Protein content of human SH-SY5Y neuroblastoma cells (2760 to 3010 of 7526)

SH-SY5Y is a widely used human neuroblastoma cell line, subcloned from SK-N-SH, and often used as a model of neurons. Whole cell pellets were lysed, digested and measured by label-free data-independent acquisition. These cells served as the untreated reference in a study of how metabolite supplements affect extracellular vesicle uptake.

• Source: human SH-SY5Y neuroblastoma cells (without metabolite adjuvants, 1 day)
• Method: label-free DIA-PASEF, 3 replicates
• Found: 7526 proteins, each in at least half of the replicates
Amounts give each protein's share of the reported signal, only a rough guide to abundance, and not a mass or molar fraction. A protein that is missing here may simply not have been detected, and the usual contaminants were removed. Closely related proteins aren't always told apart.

2760. ACO1 [P21399] [46 ppm]
2761. PLPBP [O94903] [46 ppm]
2762. SLC25A36 [Q96CQ1] [46 ppm]
2763. SCML2 [Q9UQR0] [46 ppm]
2764. EXOSC3 [Q9NQT5] [46 ppm]
2765. METAP1 [P53582] [46 ppm]
2766. SEC24D [O94855] [46 ppm]
2767. MTFP1 [Q9UDX5] [46 ppm]
2768. AUH [Q13825] [46 ppm]
2769. PPP1CC [P36873] [46 ppm]
2770. GPKOW [Q92917] [46 ppm]
2771. SUPT4H1 [P63272] [46 ppm]
2772. APPL1 [Q9UKG1] [45 ppm]
2773. NDUFB6 [O95139] [45 ppm]
2774. MAPK8IP3 [Q9UPT6] [45 ppm]
2775. RSF1 [Q96T23] [45 ppm]
2776. CIAO1 [O76071] [45 ppm]
2777. PSMG1 [O95456] [45 ppm]
2778. PPM1A [P35813] [45 ppm]
2779. ZCCHC8 [Q6NZY4] [45 ppm]
2780. MRPS18B [Q9Y676] [45 ppm]
2781. MBD1 [Q9UIS9] [45 ppm]
2782. PON2 [Q15165] [45 ppm]
2783. CCDC6 [Q16204] [45 ppm]
2784. PLXNA2 [O75051] [45 ppm]
2785. SKIC2 [Q15477] [45 ppm]
2786. DNAAF10 [Q96MX6] [45 ppm]
2787. PQBP1 [O60828] [45 ppm]
2788. WAPL [Q7Z5K2] [45 ppm]
2789. IAH1 [Q2TAA2] [45 ppm]
2790. PAXX [Q9BUH6] [45 ppm]
2791. GNPNAT1 [Q96EK6] [45 ppm]
2792. YARS2 [Q9Y2Z4] [45 ppm]
2793. B3GAT3 [O94766] [45 ppm]
2794. PNPO [Q9NVS9] [45 ppm]
2795. RNASEH2C [Q8TDP1] [45 ppm]
2796. SMNDC1 [O75940] [45 ppm]
2797. RBBP9 [O75884] [45 ppm]
2798. CETN2 [P41208] [45 ppm]
2799. EMC6 [Q9BV81] [45 ppm]
2800. METTL9 [Q9H1A3] [45 ppm]
2801. DHX37 [Q8IY37] [45 ppm]
2802. MRPS6 [P82932] [45 ppm]
2803. PPIC [P45877] [45 ppm]
2804. WASL [O00401] [45 ppm]
2805. SDR39U1 [Q9NRG7] [45 ppm]
2806. STAU2 [Q9NUL3] [45 ppm]
2807. IFT27 [Q9BW83] [45 ppm]
2808. MAP7D3 [Q8IWC1] [45 ppm]
2809. CPS1 [P31327] [45 ppm]
2810. KDELR1 [P24390] [45 ppm]
2811. BRAT1 [Q6PJG6] [45 ppm]
2812. PPP1R18 [Q6NYC8] [45 ppm]
2813. LRWD1 [Q9UFC0] [45 ppm]
2814. CCDC137 [Q6PK04] [45 ppm]
2815. XPC [Q01831] [45 ppm]
2816. MTARC1 [Q5VT66] [44 ppm]
2817. LIMS1 [P48059] [44 ppm]
2818. ILVBL [A1L0T0] [44 ppm]
2819. FNTB [P49356] [44 ppm]
2820. MRPL35 [Q9NZE8] [44 ppm]
2821. SPRYD4 [Q8WW59] [44 ppm]
2822. C8orf33 [Q9H7E9] [44 ppm]
2823. CDC42BPB [Q9Y5S2] [44 ppm]
2824. ABHD16A [O95870] [44 ppm]
2825. EEFSEC [P57772] [44 ppm]
2826. DNMT3B [Q9UBC3] [44 ppm]
2827. KIFBP [Q96EK5] [44 ppm]
2828. PIGT [Q969N2] [44 ppm]
2829. NCAPD2 [Q15021] [44 ppm]
2830. GDAP1L1 [Q96MZ0] [44 ppm]
2831. MAP2K1 [Q02750] [44 ppm]
2832. IRF2BP1 [Q8IU81] [44 ppm]
2833. ZMYM4 [Q5VZL5] [44 ppm]
2834. ACTR1B [P42025] [44 ppm]
2835. CLCC1 [Q96S66] [44 ppm]
2836. RIF1 [Q5UIP0] [44 ppm]
2837. GABARAP [O95166] [44 ppm]
2838. ALDH4A1 [P30038] [44 ppm]
2839. TUBGCP2 [Q9BSJ2] [44 ppm]
2840. EXOSC7 [Q15024] [44 ppm]
2841. SLC30A7 [Q8NEW0] [44 ppm]
2842. SLC35A4 [L0R6Q1] [44 ppm]
2843. RAB23 [Q9ULC3] [44 ppm]
2844. SNRNP27 [Q8WVK2] [44 ppm]
2845. RNF213 [Q63HN8] [44 ppm]
2846. SYP [P08247] [44 ppm]
2847. ASAP1 [Q9ULH1] [44 ppm]
2848. STX17 [P56962] [44 ppm]
2849. LYAR [Q9NX58] [44 ppm]
2850. PPIG [Q13427] [44 ppm]
2851. PRRC2A [P48634] [44 ppm]
2852. SNX12 [Q9UMY4] [44 ppm]
2853. UFSP2 [Q9NUQ7] [44 ppm]
2854. NELFCD [Q8IXH7] [44 ppm]
2855. ANKRD17 [O75179] [44 ppm]
2856. MDK [P21741] [44 ppm]
2857. ODR4 [Q5SWX8] [44 ppm]
2858. PPP2R5C [Q13362] [44 ppm]
2859. FBLN1 [P23142] [43 ppm]
2860. CRELD2 [Q6UXH1] [43 ppm]
2861. DDX51 [Q8N8A6] [43 ppm]
2862. FNTA [P49354] [43 ppm]
2863. TMED1 [Q13445] [43 ppm]
2864. OGFR [Q9NZT2] [43 ppm]
2865. BRD1 [O95696] [43 ppm]
2866. COQ9 [O75208] [43 ppm]
2867. INTS11 [Q5TA45] [43 ppm]
2868. SRPK2 [P78362] [43 ppm]
2869. ESYT2 [A0FGR8] [43 ppm]
2870. YIPF4 [Q9BSR8] [43 ppm]
2871. ICAM1 [P05362] [43 ppm]
2872. STAT3 [P40763] [43 ppm]
2873. TIMM22 [Q9Y584] [43 ppm]
2874. GOSR2 [O14653] [43 ppm]
2875. SLC30A9 [Q6PML9] [43 ppm]
2876. UBE3A [Q05086] [43 ppm]
2877. POM121 [Q96HA1] [43 ppm]
2878. MAX [P61244] [43 ppm]
2879. MRPS14 [O60783] [43 ppm]
2880. CORO7 [P57737] [43 ppm]
2881. SV2A [Q7L0J3] [43 ppm]
2882. SSBP3 [Q9BWW4] [43 ppm]
2883. MAB21L1 [Q13394] [43 ppm]
2884. SARS2 [Q9NP81] [43 ppm]
2885. RSL24D1 [Q9UHA3] [43 ppm]
2886. DHX16 [O60231] [43 ppm]
2887. PPP6R3 [Q5H9R7] [43 ppm]
2888. TCEAL6 [Q6IPX3] [43 ppm]
2889. RCOR3 [Q9P2K3] [43 ppm]
2890. ORC3 [Q9UBD5] [43 ppm]
2891. TRRAP [Q9Y4A5] [43 ppm]
2892. MT-ND5 [P03915] [43 ppm]
2893. ABCC1 [P33527] [43 ppm]
2894. FAM91A1 [Q658Y4] [43 ppm]
2895. ACADSB [P45954] [43 ppm]
2896. ADA [P00813] [43 ppm]
2897. TFCP2 [Q12800] [43 ppm]
2898. CTDSPL2 [Q05D32] [43 ppm]
2899. RDH10 [Q8IZV5] [43 ppm]
2900. FAM162A [Q96A26] [43 ppm]
2901. PUS1 [Q9Y606] [43 ppm]
2902. INTS9 [Q9NV88] [43 ppm]
2903. PAK4 [O96013] [43 ppm]
2904. WASHC5 [Q12768] [43 ppm]
2905. PTP4A2 [Q12974] [43 ppm]
2906. PXDN [Q92626] [43 ppm]
2907. ACAA1 [P09110] [43 ppm]
2908. ZNF787 [Q6DD87] [43 ppm]
2909. ATL3 [Q6DD88] [43 ppm]
2910. VPS16 [Q9H269] [42 ppm]
2911. BPTF [Q12830] [42 ppm]
2912. ARSB [P15848] [42 ppm]
2913. PITRM1 [Q5JRX3] [42 ppm]
2914. C11orf68 [Q9H3H3] [42 ppm]
2915. ARPIN [Q7Z6K5] [42 ppm]
2916. PPM1F [P49593] [42 ppm]
2917. ANTXR1 [Q9H6X2] [42 ppm]
2918. BCCIP [Q9P287] [42 ppm]
2919. PRKAG1 [P54619] [42 ppm]
2920. MRPL2 [Q5T653] [42 ppm]
2921. RABL3 [Q5HYI8] [42 ppm]
2922. BRI3BP [Q8WY22] [42 ppm]
2923. AHCYL1 [O43865] [42 ppm]
2924. CCDC9 [Q9Y3X0] [42 ppm]
2925. FADS1 [O60427] [42 ppm]
2926. SMAD5 [Q99717] [42 ppm]
2927. FXR2 [P51116] [42 ppm]
2928. LPGAT1 [Q92604] [42 ppm]
2929. STRN3 [Q13033] [42 ppm]
2930. BCL2L13 [Q9BXK5] [42 ppm]
2931. HMBS [P08397] [42 ppm]
2932. EXOC1 [Q9NV70] [42 ppm]
2933. DGUOK [Q16854] [42 ppm]
2934. PLBD2 [Q8NHP8] [42 ppm]
2935. RELA [Q04206] [42 ppm]
2936. MECP2 [P51608] [42 ppm]
2937. TOX4 [O94842] [42 ppm]
2938. CYBC1 [Q9BQA9] [42 ppm]
2939. PELO [Q9BRX2] [42 ppm]
2940. UQCC2 [Q9BRT2] [42 ppm]
2941. AGPAT5 [Q9NUQ2] [42 ppm]
2942. NUDT11 [Q96G61] [42 ppm]
2943. BCS1L [Q9Y276] [42 ppm]
2944. ERAP1 [Q9NZ08] [42 ppm]
2945. AGFG1 [P52594] [42 ppm]
2946. MRPS21 [P82921] [42 ppm]
2947. SNX5 [Q9Y5X3] [42 ppm]
2948. RRAGC [Q9HB90] [42 ppm]
2949. AGO3 [Q9H9G7] [42 ppm]
2950. SCFD1 [Q8WVM8] [42 ppm]
2951. MAN2B1 [O00754] [42 ppm]
2952. TSSC4 [Q9Y5U2] [42 ppm]
2953. TMUB1 [Q9BVT8] [42 ppm]
2954. EPB41L1 [Q9H4G0] [42 ppm]
2955. AMT [P48728] [42 ppm]
2956. PTPN9 [P43378] [42 ppm]
2957. LSG1 [Q9H089] [42 ppm]
2958. NT5E [P21589] [42 ppm]
2959. RCC1L [Q96I51] [42 ppm]
2960. NOL4 [O94818] [42 ppm]
2961. SPARC [P09486] [42 ppm]
2962. TJP1 [Q07157] [42 ppm]
2963. SUN2 [Q9UH99] [42 ppm]
2964. ATP6V1C1 [P21283] [42 ppm]
2965. TRMT5 [Q32P41] [42 ppm]
2966. TLK2 [Q86UE8] [42 ppm]
2967. RNF20 [Q5VTR2] [42 ppm]
2968. NIPBL [Q6KC79] [42 ppm]
2969. FRG1 [Q14331] [41 ppm]
2970. DCUN1D5 [Q9BTE7] [41 ppm]
2971. MRI1 [Q9BV20] [41 ppm]
2972. RRP8 [O43159] [41 ppm]
2973. MPHOSPH8 [Q99549] [41 ppm]
2974. AATF [Q9NY61] [41 ppm]
2975. RBM15 [Q96T37] [41 ppm]
2976. PHC1 [P78364] [41 ppm]
2977. GRIPAP1 [Q4V328] [41 ppm]
2978. EIF1 [P41567] [41 ppm]
2979. AGPAT2 [O15120] [41 ppm]
2980. TBC1D15 [Q8TC07] [41 ppm]
2981. CNOT3 [O75175] [41 ppm]
2982. NOL9 [Q5SY16] [41 ppm]
2983. IRF2BPL [Q9H1B7] [41 ppm]
2984. EPN1 [Q9Y6I3] [41 ppm]
2985. EED [O75530] [41 ppm]
2986. NUDT16L1 [Q9BRJ7] [41 ppm]
2987. ARID1B [Q8NFD5] [41 ppm]
2988. SMAP2 [Q8WU79] [41 ppm]
2989. LARP4 [Q71RC2] [41 ppm]
2990. THUMPD3 [Q9BV44] [41 ppm]
2991. RBM15B [Q8NDT2] [41 ppm]
2992. VWA8 [A3KMH1] [41 ppm]
2993. SPTLC2 [O15270] [41 ppm]
2994. ISY1 [Q9ULR0] [41 ppm]
2995. MYO6 [Q9UM54] [41 ppm]
2996. SUPV3L1 [Q8IYB8] [41 ppm]
2997. AHCYL2 [Q96HN2] [41 ppm]
2998. MRPS5 [P82675] [41 ppm]
2999. SPAG7 [O75391] [41 ppm]
3000. ZCCHC3 [Q9NUD5] [41 ppm]
3001. TMEM160 [Q9NX00] [41 ppm]
3002. STRIP1 [Q5VSL9] [41 ppm]
3003. IKBIP [Q70UQ0] [41 ppm]
3004. VAC14 [Q08AM6] [41 ppm]
3005. ARFGAP1 [Q8N6T3] [41 ppm]
3006. NEMF [O60524] [41 ppm]
3007. SREK1 [Q8WXA9] [41 ppm]
3008. MTHFS [P49914] [41 ppm]
3009. NEK9 [Q8TD19] [41 ppm]
3010. PAPOLG [Q9BWT3] [41 ppm]